PF3D7_1317300 (RRM domain-containing protein), Plasmodium falciparum [A0A5K1K8R1]

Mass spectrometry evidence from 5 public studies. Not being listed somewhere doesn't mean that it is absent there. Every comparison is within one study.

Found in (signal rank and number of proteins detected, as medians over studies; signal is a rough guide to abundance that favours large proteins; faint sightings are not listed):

- cultured cells: #1800 of 3800 (2 studies, 1400 to 2300)
- gametocytes: #2000 of 3300 (2 studies, 1600 to 2400)
- asexual blood stage (Plasmodium falciparum with Homo sapiens): #4000 of 5900 (1 study)

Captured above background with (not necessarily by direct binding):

- streptavidin pull-downs from Plasmodium falciparum 3D7-iGP stage III gametocytes grown in human erythrocytes | SPM3-BirA*-GFP pull-down vs parental control pull-down | 3.1× (n=3)